## HVO_2040 – GalE family epimerase/dehydratase in Haloferax volcanii

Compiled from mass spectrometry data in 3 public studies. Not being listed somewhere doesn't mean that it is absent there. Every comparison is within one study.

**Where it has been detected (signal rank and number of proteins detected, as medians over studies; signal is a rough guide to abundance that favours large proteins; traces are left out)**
• cultured cells [rank 610 of 2100 (2 studies, 570 to 650)]

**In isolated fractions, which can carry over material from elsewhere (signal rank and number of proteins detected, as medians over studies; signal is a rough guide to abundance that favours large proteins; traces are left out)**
• cultured cells, membranes [rank 300 of 2200 (1 study)]
• cultured cells, soluble fraction [rank 460 of 2200 (1 study)]